Title: Rattus norvegicus Coiled-coil domain-containing protein 167 (Ccdc167)

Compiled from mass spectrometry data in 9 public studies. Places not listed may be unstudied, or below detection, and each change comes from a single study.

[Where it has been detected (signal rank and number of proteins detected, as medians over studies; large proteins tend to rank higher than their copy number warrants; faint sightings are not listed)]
• cardiomyocytes | #2100 of 4000 (1 study)
• liver | #2300 of 4100 (1 study)
• INS-1E cells | #4500 of 10000 (1 study)
• heart | #3900 of 6700 (1 study)
• INS-1 cells | #3400 of 5000 (1 study)
• primitive heart tube | #4500 of 7100 (1 study)
• cultured neuronal cells | #4400 of 6300 (1 study)
• heart primordium | #4700 of 7200 (1 study)

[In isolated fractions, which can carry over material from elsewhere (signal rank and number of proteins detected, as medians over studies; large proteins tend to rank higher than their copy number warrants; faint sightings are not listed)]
• INS-1E cells, membranes | #2600 of 9300 (1 study)

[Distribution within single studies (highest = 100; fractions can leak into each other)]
• fractions of INS-1E cells: membranes 100, whole 43, nucleus 13

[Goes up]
• colonic epithelial cells isolated from male Wistar Munich rats | bile acid diet (1% w/w, 10 days) vs control diet | 1.4-fold (n=5)

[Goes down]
• membrane-enriched fraction of rat L6 myoblast cell line differentiated into myotubes | 3 days of differentiation vs undifferentiated myoblasts | 1.8-fold (n=3)
• membrane-enriched fraction of rat L6 myoblast cell line differentiated into myotubes | 7-day myotubes vs undifferentiated myoblasts | 1.9-fold (n=3)

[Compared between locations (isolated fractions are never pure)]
• Rattus norvegicus INS-1E cells | membrane fraction vs total lysate | 1.9-fold higher (n=3)
• Rattus norvegicus INS-1E cells | nucleus vs total lysate | 3.6-fold lower (n=3)